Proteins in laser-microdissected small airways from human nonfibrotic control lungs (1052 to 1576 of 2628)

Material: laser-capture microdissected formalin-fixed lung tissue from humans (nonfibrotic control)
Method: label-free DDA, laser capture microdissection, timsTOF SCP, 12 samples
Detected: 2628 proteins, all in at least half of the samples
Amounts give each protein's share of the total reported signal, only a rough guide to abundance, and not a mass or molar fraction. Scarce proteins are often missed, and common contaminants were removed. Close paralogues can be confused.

gene	share (ppm)	detected_in
SNRNP70	110	10/12
SFXN3	110	11/12
DNAJA4	110	12/12
SEC61B	110	12/12
EIF3C	110	11/12
MLEC	110	11/12
RBM12	110	11/12
XRN2	110	10/12
COX6C	110	12/12
PRMT1	110	12/12
SMC3	110	12/12
S100A16	100	12/12
EEF1B2	100	10/12
LRRFIP1	100	11/12
IMPA1	100	12/12
CHTOP	100	12/12
CYP2S1	100	12/12
SLPI	100	12/12
HLA-A	100	12/12
PLBD1	100	11/12
THRAP3	100	11/12
MYO6	100	11/12
GFUS	100	12/12
IPO4	100	12/12
GSTO1	100	12/12
ZPR1	100	6/12
ACAD8	100	11/12
PGM2L1	100	11/12
ACOT9	100	10/12
ATIC	100	12/12
FAM120A	100	12/12
MTDH	100	11/12
TSGA10	99	10/12
HP	99	11/12
NAMPT	99	11/12
GNG12	99	11/12
CD59	99	12/12
H1-3	99	12/12
IGHM	99	12/12
ACAA2	99	11/12
AASS	99	7/12
ENO2	98	11/12
PCBD1	98	11/12
LGALS3BP	98	12/12
SEPTIN2	98	12/12
LCN2	98	12/12
TWF1	98	11/12
TMED9	98	12/12
CCDC13	98	11/12
IFT27	97	11/12
SCGB1D2	97	12/12
TXNDC5	96	11/12
XPO7	96	11/12
API5	96	11/12
RPL36	96	12/12
EIF5A	96	11/12
RPS20	96	12/12
DDX46	95	12/12
MTCH2	95	12/12
TRIM29	95	12/12
DNAAF5	95	11/12
CFAP161	95	12/12
ODAD3	94	11/12
SMC1A	94	11/12
IGHG2	94	11/12
RAD23B	94	11/12
MARCKS	94	11/12
FXR1	93	11/12
TJP1	93	12/12
HNRNPUL1	93	11/12
MAP2K2	93	10/12
HIBCH	93	11/12
DTNB	93	8/12
VDAC3	93	11/12
GLO1	93	12/12
SMARCA5	93	11/12
C11orf54	93	12/12
SUB1	92	11/12
VASP	92	11/12
NEU2	92	12/12
GOLGB1	92	11/12
EIF4B	92	11/12
UBE2V2	92	12/12
MYCBP	92	11/12
CA2	92	12/12
DNAJC7	92	11/12
OCIAD1	92	12/12
NUCB1	92	11/12
PCM1	92	11/12
QDPR	91	11/12
BLVRA	91	12/12
PRKAA1	91	11/12
FARSA	91	11/12
SNRPF	91	12/12
S100A10	90	12/12
PAICS	90	10/12
NEDD4L	90	11/12
RBM39	90	12/12
MYADM	90	12/12
CPSF7	90	11/12
PCDHGC4	90	12/12
UBXN1	90	12/12
NDUFA4	90	10/12
NIPSNAP1	89	10/12
GNAS	89	12/12
PCYT2	89	11/12
AP2A2	89	10/12
ATP2A3	89	11/12
SLC25A1	88	11/12
S100A4	88	11/12
ANKZF1	88	11/12
SCFD1	88	11/12
PRRC1	88	11/12
SRP14	87	12/12
COL4A1	87	12/12
CAPSL	87	11/12
CAPRIN1	87	11/12
CIBAR2	87	11/12
ANP32A	87	11/12
CP	87	11/12
ALDH4A1	87	10/12
TOMM70	87	11/12
HEBP1	86	12/12
TUBB2B	86	12/12
PKP3	86	11/12
RAB5A	86	12/12
SRSF9	86	12/12
CLINT1	86	10/12
DNPH1	86	11/12
SEC16A	86	9/12
CFAP57	86	10/12
PSMC4	85	11/12
TMEM109	85	12/12
MARS1	85	11/12
HDAC1	85	11/12
RPRD1B	85	10/12
ACAT2	85	12/12
PKP4	85	10/12
CHMP2A	85	11/12
H2AZ1	85	12/12
IGLC3	85	10/12
ACIN1	85	11/12
DNAI1	85	10/12
EIF3B	84	11/12
CYP4X1	84	12/12
PPID	84	11/12
RPL21	84	12/12
WBP2	84	11/12
METTL3	84	9/12
PRPF6	84	12/12
USP14	84	12/12
DTD1	84	12/12
STARD10	84	12/12
TMX4	84	10/12
SERPINB8	83	12/12
NPC1	83	7/12
ACSL1	83	12/12
ABHD11	83	11/12
DNAJB1	83	11/12
PBXIP1	83	11/12
HMGB2	83	12/12
CYRIB	83	11/12
TRIM25	83	11/12
DMBT1	82	12/12
ARF5	82	12/12
TES	82	11/12
SLC25A12	82	12/12
ENDOD1	82	12/12
NME5	82	11/12
MVD	81	11/12
MYO1B	81	12/12
NCKAP1	81	10/12
TXNL1	81	12/12
GHITM	81	11/12
FGG	81	12/12
DNAH6	81	11/12
EPHX2	80	11/12
ERGIC1	80	10/12
AQP5	80	12/12
USP9X	79	11/12
CALU	79	11/12
COX7A2	79	11/12
TRA2A	79	12/12
CCDC170	79	10/12
PRPSAP2	79	12/12
SCP2	79	11/12
FDPS	79	12/12
RMDN3	79	12/12
TNC	79	8/12
PREP	79	12/12
GCN1	78	10/12
RAB25	78	10/12
SNRPN	78	11/12
RNPS1	78	11/12
DNAJB2	78	11/12
MMP9	78	9/12
DMKN	78	11/12
SF1	77	11/12
ADAR	77	11/12
CDC5L	77	10/12
ALOX5AP	77	12/12
PDCD10	77	10/12
PLS3	77	11/12
SORBS2	77	11/12
IGKV3-20	77	12/12
CCDC88C	77	9/12
KLC4	77	11/12
TOLLIP	77	11/12
PSMB8	77	12/12
CCDC124	77	12/12
CD47	77	9/12
MYG1	76	12/12
ARFIP1	76	12/12
RPS10	76	12/12
TJP2	76	12/12
AP2M1	76	12/12
VPS28	76	9/12
PTGR2	76	12/12
ESYT1	75	11/12
LSR	75	12/12
FKBP1A	75	12/12
MACROH2A2	75	11/12
CA6	75	11/12
ARPC5	75	10/12
SEC13	75	12/12
NQO1	75	11/12
STT3A	74	10/12
SLC27A2	74	11/12
SLC25A4	74	11/12
RPS23	74	12/12
CRIP2	74	11/12
PGRMC2	74	12/12
NCSTN	74	12/12
NDUFA13	74	11/12
SACM1L	74	12/12
DLG1	73	11/12
BAX	73	11/12
SMARCC2	73	11/12
TARS1	73	11/12
CAVIN1	73	11/12
AHNAK2	73	9/12
TUBB1	73	9/12
ALOXE3	73	11/12
PDAP1	73	10/12
SPA17	72	12/12
FMO3	72	10/12
SLIRP	72	10/12
IGHV3-7	72	12/12
PNKP	72	11/12
TUBB3	72	8/12
SRRT	72	11/12
SOD2	72	12/12
PURB	71	10/12
CSTF2	71	11/12
CPPED1	71	11/12
CAPNS2	71	11/12
PSMD5	71	10/12
SRCIN1	71	11/12
DNALI1	71	10/12
ACBD3	71	11/12
VTN	71	11/12
RPS6KA3	71	11/12
ALDH5A1	71	11/12
ILK	70	11/12
DNAAF3	70	11/12
TM9SF4	70	11/12
NME3	70	12/12
CDC42EP5	70	9/12
G3BP1	70	11/12
SNX1	70	12/12
PCCA	70	11/12
TFAM	70	11/12
SCRN1	69	12/12
TM9SF2	69	12/12
BCLAF1	69	11/12
SEPTIN7	69	12/12
DST	69	12/12
PDXP	69	10/12
GATD3B	69	11/12
GRHPR	69	12/12
POLR1C	69	9/12
RRAGB	69	11/12
SERPINB13	69	10/12
GM2A	68	12/12
RAB5B	68	11/12
PMPCA	68	11/12
PSME2	68	11/12
TRAPPC3	68	11/12
PRPH	68	7/12
CST3	68	10/12
EFTUD2	68	10/12
ACTG1	68	12/12
HSD17B12	68	12/12
SAR1A	68	11/12
GPNMB	68	11/12
ATP13A1	68	11/12
EHD1	68	10/12
COPG2	68	11/12
GNA11	68	12/12
CETN2	68	11/12
MAP9	68	8/12
RANBP2	68	11/12
SUPT16H	67	10/12
PCCB	67	12/12
CYCS	67	12/12
NXF1	67	11/12
SH3BGRL	67	12/12
NPEPL1	67	11/12
DEK	67	10/12
ADSS2	67	11/12
TTC21B	67	11/12
UQCRB	67	10/12
KIF13B	66	9/12
MGP	66	10/12
UBXN10	66	11/12
TFG	66	11/12
SERPINH1	66	11/12
SMU1	66	12/12
CAVIN2	66	10/12
BROX	66	10/12
POLDIP3	66	11/12
EHD2	66	12/12
C5	66	6/12
TMED1	65	11/12
PEF1	65	11/12
ABCE1	65	11/12
RAB21	65	11/12
NUP35	65	11/12
AP1G1	65	12/12
CDA	65	11/12
DDX6	65	11/12
GPRC5C	65	9/12
LAMP1	65	12/12
IFT70A	64	11/12
CD9	64	12/12
PPM1G	64	10/12
RIBC2	64	10/12
TMEM205	64	12/12
SAE1	64	10/12
UBXN11	64	11/12
IMPDH2	64	11/12
MBOAT7	63	12/12
KLC2	63	8/12
AK7	63	11/12
NOMO1	63	12/12
PACSIN2	63	11/12
TECR	63	12/12
BCAM	63	12/12
GMPR2	63	11/12
SSR1	63	12/12
TBCB	62	10/12
EIF5	62	11/12
MIA2	62	10/12
NADSYN1	62	11/12
CLTB	62	11/12
COPB1	62	11/12
ARHGAP1	62	11/12
RPS27	62	11/12
RPL9	62	10/12
STXBP1	62	11/12
THUMPD1	62	11/12
VPS29	61	11/12
TNKS1BP1	61	10/12
ARPIN	61	12/12
MAT2B	61	11/12
GPX4	61	11/12
ZC2HC1A	61	8/12
NOP56	61	10/12
PPP2R2A	61	10/12
OLA1	60	12/12
GDPD3	60	12/12
VTA1	60	12/12
PSMD13	60	11/12
NDRG1	60	11/12
HNRNPA0	60	11/12
STAT3	60	12/12
ATP5MG	60	11/12
HAGH	60	12/12
SUSD2	60	12/12
EML4	60	10/12
EIF1AY	59	9/12
HLA-DRA	59	12/12
FARSB	59	11/12
GPAA1	59	12/12
FKBP8	59	11/12
HSD17B11	59	10/12
OSGEP	59	12/12
BGN	59	9/12
DNAH7	59	9/12
LY6D	59	12/12
PSMC3	59	11/12
CNN2	59	10/12
SLC34A2	59	12/12
LIMA1	58	11/12
MYDGF	58	11/12
ATP8B1	58	8/12
COPS4	58	11/12
NASP	58	11/12
SCEL	58	8/12
CSDE1	58	11/12
PSMD14	58	12/12
BDH2	58	10/12
PPP2CB	58	12/12
DYNC1LI1	58	12/12
ATP6V1G1	58	11/12
SF3A3	58	9/12
HMGA1	58	11/12
LSM3	58	11/12
TNS1	58	10/12
MAPK3	58	11/12
EXOSC2	57	11/12
HYDIN	57	11/12
GCLC	57	11/12
ME2	57	11/12
NIF3L1	57	11/12
NUCKS1	57	12/12
EPS8L1	57	11/12
REXO2	57	10/12
RBM4	57	11/12
COA3	57	11/12
SERPINC1	57	12/12
SSR4	57	12/12
DDAH2	56	10/12
NUDT21	56	11/12
UBA2	56	12/12
CD82	56	9/12
RDH14	56	11/12
GNB1	56	12/12
LAMTOR4	56	10/12
CTSV	56	9/12
QNG1	56	12/12
SH3GLB2	56	10/12
ABI1	56	9/12
PTPN1	56	11/12
C6orf132	56	8/12
TMEM245	55	11/12
PRKCD	55	11/12
TTLL12	55	8/12
MAGOHB	55	11/12
PAFAH1B3	55	9/12
NPTN	55	12/12
FYCO1	55	11/12
DDI2	55	12/12
WDR13	55	10/12
UBR4	55	8/12
UNC93B1	55	10/12
GPS1	55	11/12
ITPR3	55	11/12
CEP290	54	7/12
RPL32	54	11/12
EIF3K	54	11/12
GOLGA4	54	9/12
HMGCL	54	11/12
ACTR1A	54	11/12
TM7SF2	54	12/12
PPP1R13L	54	9/12
PRKACA	53	11/12
SKP1	53	11/12
NARS1	53	11/12
CTSG	53	10/12
SPCS3	53	12/12
EPB41L2	53	11/12
NCOR1	53	9/12
CCDC40	53	11/12
NDUFS7	53	11/12
IFT81	53	11/12
CDIPT	53	11/12
PMPCB	53	10/12
SHMT1	53	12/12
RRM2B	53	9/12
CLDN1	53	11/12
FKBP2	53	12/12
CLDN3	53	9/12
CORO1A	53	11/12
RPS15	53	9/12
SLC44A2	53	12/12
SULT1A1	53	9/12
RNASE7	53	11/12
PITHD1	53	12/12
CCAR1	53	11/12
FKBP4	53	10/12
PICALM	53	11/12
OPA1	52	11/12
ITGA3	52	10/12
KLC1	52	11/12
CIMIP5	52	11/12
NQO2	52	9/12
COL7A1	52	9/12
APOO	52	11/12
ADK	52	12/12
RAD50	52	9/12
DHCR7	52	12/12
HGS	52	10/12
PTGFRN	52	11/12
TOR1AIP1	52	11/12
NT5DC1	52	11/12
PCNP	52	10/12
HPRT1	51	9/12
NDUFB4	51	11/12
PHLDB1	51	6/12
STMN1	51	11/12
GNAI1	51	11/12
NDUFB6	51	12/12
SPTA1	51	9/12
HINT2	51	11/12
PNN	51	11/12
NDUFB10	51	10/12
PLGRKT	51	9/12
HACD3	50	11/12
MYO5C	50	9/12
HMOX1	50	6/12
PARP9	50	8/12
GNAI3	50	11/12
GCDH	50	10/12
AP2B1	50	12/12
SRPRB	50	11/12
NUCB2	50	10/12
PPA2	50	11/12
LRRC46	50	11/12
NME9	50	9/12
COL18A1	49	10/12
LHPP	49	12/12
PFKP	49	9/12
PEPD	49	12/12
SLC25A13	49	10/12